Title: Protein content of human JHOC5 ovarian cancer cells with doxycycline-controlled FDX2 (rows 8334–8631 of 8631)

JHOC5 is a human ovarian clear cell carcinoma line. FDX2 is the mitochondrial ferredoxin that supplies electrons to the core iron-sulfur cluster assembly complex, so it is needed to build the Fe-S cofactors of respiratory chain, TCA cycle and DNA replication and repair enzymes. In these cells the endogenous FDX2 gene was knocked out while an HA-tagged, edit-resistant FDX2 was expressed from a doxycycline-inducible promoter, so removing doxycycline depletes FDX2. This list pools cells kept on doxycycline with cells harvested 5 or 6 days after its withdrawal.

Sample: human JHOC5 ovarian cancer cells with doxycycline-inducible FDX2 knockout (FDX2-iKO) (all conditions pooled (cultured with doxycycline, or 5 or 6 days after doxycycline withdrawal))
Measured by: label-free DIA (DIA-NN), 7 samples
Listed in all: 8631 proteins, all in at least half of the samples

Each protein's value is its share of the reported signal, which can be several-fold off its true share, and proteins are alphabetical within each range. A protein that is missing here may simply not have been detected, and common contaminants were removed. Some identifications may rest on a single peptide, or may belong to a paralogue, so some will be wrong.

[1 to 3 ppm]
Gene name,Accession
ABTB3,A6QL63
ARAP2,Q8WZ64
ATP6V1E2,Q96A05
CACNB3,P54284
CCDC28A,Q8IWP9
DUS4L,O95620
FAN1,Q9Y2M0
GK2,Q14410
GNB5,O14775
HECA,Q9UBI9
HELQ,Q8TDG4
HIF1AN,Q9NWT6
IFT43,Q96FT9
IRF7,Q92985
JRK,O75564
LRFN4,Q6PJG9
MT-ATP8,P03928
NPL,Q9BXD5
PHETA1,Q8N4B1
PLCL2,Q9UPR0
POLK,Q9UBT6
RPGR,Q92834
SCLT1,Q96NL6
SLC25A39,Q9BZJ4
SLC7A6,Q92536
SLITRK5,O94991
SREBF1,P36956
TPST1,O60507
YIPF2,Q9BWQ6
ZBTB38,Q8NAP3
ZNF260,Q3ZCT1
ZNF385D,Q9H6B1
ZNF805,Q5CZA5

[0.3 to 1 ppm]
Gene,Protein id
AASDH,Q4L235
ADAM19,Q9H013
ADAMTS9,Q9P2N4
ADARB2,Q9NS39
ADPRM,Q3LIE5
ANKRD1,Q15327
ANKRD13B,Q86YJ7
ANXA10,Q9UJ72
APEX2,Q9UBZ4
ARHGAP22,Q7Z5H3
ARID3B,Q8IVW6
ARSK,Q6UWY0
ASTN2,O75129
ATG4A,Q8WYN0
ATG4C,Q96DT6
AXIN1,O15169
BICRA,Q9NZM4
BIRC3,Q13489
BORCS8,Q96FH0
BRAF,P15056
BSPRY,Q5W0U4
BTBD7,Q9P203
C12orf60,Q5U649
C6orf132,Q5T0Z8
C8orf58,Q8NAV2
CAPRIN2,Q6IMN6
CARD6,Q9BX69
CARD8,Q9Y2G2
CASP10,Q92851
CDKN2C,P42773
CEP152,O94986
CERCAM,Q5T4B2
CHRM3,P20309
CLEC11A,Q9Y240
CNNM1,Q9NRU3
CNTRL,Q7Z7A1
COX17,Q14061
CPN1,P15169
CSF2RA,P15509
CSKMT,A8MUP2
CYB561D2,O14569
CYBRD1,Q53TN4
DAP,P51397
DBF4,Q9UBU7
DCLK2,Q8N568
DCLRE1C,Q96SD1
DENND5A,Q6IQ26
DGCR6L,Q9BY27
DISC1,Q9NRI5
DISP1,Q96F81
DNAAF9,Q5TEA3
DNAJC18,Q9H819
DOCK11,Q5JSL3
DOCK6,Q96HP0
DPH7,Q9BTV6
DYSF,O75923
E2F7,Q96AV8
EDA2R,Q9HAV5
EID2,Q8N6I1
EIF1B,O60739
ENC1,O14682
ERCC8,Q13216
ETAA1,Q9NY74
EXOG,Q9Y2C4
F2R,P25116
FAAH2,Q6GMR7
FAM135A,Q9P2D6
FAM149B1,Q96BN6
FANCC,Q00597
FANCM,Q8IYD8
FASTK,Q14296
FBN1,P35555
FBXL14,Q8N1E6
FBXO16,Q8IX29
FBXW9,Q5XUX1
FLI1,Q01543
FOSB,P53539
FRMD3,A2A2Y4
FRY,Q5TBA9
FSTL3,O95633
GBP2,P32456
GEN1,Q17RS7
GPR137,Q96N19
GPX3,P22352
GRK5,P34947
HEMK1,Q9Y5R4
HENMT1,Q5T8I9
HES1,Q14469
HMGXB3,Q12766
HOXA5,P20719
IFT46,Q9NQC8
IFT57,Q9NWB7
IL1R2,P27930
IL32,P24001
INHBC,P55103
INO80D,Q53TQ3
INPP5E,Q9NRR6
INSYN2B,A6NMK8
IPP,Q9Y573
ITPR1,Q14643
JAG2,Q9Y219
JMJD7,P0C870
KBTBD2,Q8IY47
KBTBD7,Q8WVZ9
KIAA0040,Q15053
KLHL29,Q96CT2
KMT5B,Q4FZB7
LAT2,Q9GZY6
LHFPL2,Q6ZUX7
LHFPL6,Q9Y693
LMO4,P61968
LRIG3,Q6UXM1
LRP5,O75197
LRRC28,Q86X40
MACIR,Q96GV9
MADD,Q8WXG6
MAGEB2,O15479
MAML2,Q8IZL2
MAMLD1,Q13495
MAST4,O15021
MBD6,Q96DN6
MCPH1,Q8NEM0
MDFIC,Q9P1T7
METRN,Q9UJH8
MIER2,Q8N344
MIIP,Q5JXC2
MON1A,Q86VX9
MPZL2,O60487
MR1,Q95460
MRFAP1L2,B2RBV5
NAPB,Q9H115
NATD1,Q8N6N6
NEURL3,Q96EH8
NFATC3,Q12968
NPDC1,Q9NQX5
NPHP1,O15259
NR2E1,Q9Y466
OSBPL7,Q9BZF2
OTX1,P32242
PARP8,Q8N3A8
PCYOX1L,Q8NBM8
PDE3B,Q13370
PGBD2,Q6P3X8
PGK2,P07205
PLEKHG1,Q9ULL1
PLEKHG5,O94827
PLEKHM3,Q6ZWE6
POLM,Q9NP87
PPP1R14B,Q96C90
PPP2R3C,Q969Q6
PRDM4,Q9UKN5
PRMT2,P55345
PTPDC1,A2A3K4
R3HDM4,Q96D70
RBM43,Q6ZSC3
RFX7,Q2KHR2
RFXANK,O14593
RIMKLB,Q9ULI2
RIT1,Q92963
RNF185,Q96GF1
RNF216,Q9NWF9
RPS26P11,Q5JNZ5
S100A8,P05109
SARDH,Q9UL12
SCMH1,Q96GD3
SCML1,Q9UN30
SDHAF1,A6NFY7
SDHAF4,Q5VUM1
SEC61G,P60059
SELENOM,Q8WWX9
SERF2,P84101
SERPINA10,Q9UK55
SIX1,Q15475
SKIL,P12757
SLC1A1,P43005
SLC39A13,Q96H72
SLC39A9,Q9NUM3
SLC44A2,Q8IWA5
SLC66A1,Q6ZP29
SLC66A3,Q8N755
SMAP,O00193
SMIM7,Q9BQ49
SNRNP25,Q9BV90
SNX21,Q969T3
SOCS3,O14543
SOX12,O15370
SP4,Q02446
SPATA31E1,Q6ZUB1
SPIDR,Q14159
SPRED1,Q7Z699
SPRING1,Q9H741
STK17A,Q9UEE5
STK17B,O94768
STK40,Q8N2I9
STYK1,Q6J9G0
SWT1,Q5T5J6
SYDE2,Q5VT97
SYTL4,Q96C24
TAMALIN,Q7Z6J2
TBC1D32,Q96NH3
TBC1D8,O95759
TCTN2,Q96GX1
TECPR2,O15040
TEDC2,Q7L2K0
TGFBR3,Q03167
THSD4,Q6ZMP0
TLR6,Q9Y2C9
TMCO6,Q96DC7
TMEFF1,Q8IYR6
TMEM143,Q96AN5
TMEM178B,H3BS89
TNFAIP8L1,Q8WVP5
TRAF3,Q13114
TRAK2,O60296
TRMT44,Q8IYL2
TSTD2,Q5T7W7
TTC28,Q96AY4
TTC8,Q8TAM2
TTLL4,Q14679
USP53,Q70EK8
VAV3,Q9UKW4
VEGFA,P15692
VWA5A,O00534
WASF3,Q9UPY6
WHAMM,Q8TF30
WNT7B,P56706
ZBTB39,O15060
ZFP90,Q8TF47
ZFPM1,Q8IX07
ZHX1-C8orf76/C8orf76,Q96EF9
ZNF142,P52746
ZNF189,O75820
ZNF202,O95125
ZNF205,O95201
ZNF385A,Q96PM9
ZNF407,Q9C0G0
ZNF417,Q8TAU3
ZNF420,Q8TAQ5
ZNF518A,Q6AHZ1
ZNF580,Q9UK33
ZNF652,Q9Y2D9
ZNF689,Q96CS4
ZNF697,Q5TEC3
ZNF7,P17097
ZNF791,Q3KP31
ZNF845,Q96IR2
ZSWIM6,Q9HCJ5
ZXDC,Q2QGD7

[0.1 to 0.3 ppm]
Symbol,Accession
ARHGAP24,Q8N264
CAPN10,Q9HC96
CHST2,Q9Y4C5
CRBN,Q96SW2
DCLK1,O15075
FAM168A,Q92567
GRAMD1C,Q8IYS0
HAO1,Q9UJM8
MYH15,Q9Y2K3
PLEKHH1,Q9ULM0
RCE1,Q9Y256
ST3GAL4,Q11206
STK33,Q9BYT3
TECPR1,Q7Z6L1
TMEM141,Q96I45
TUBD1,Q9UJT1
ZNF888/ZNF28/ZNF468,P0CJ79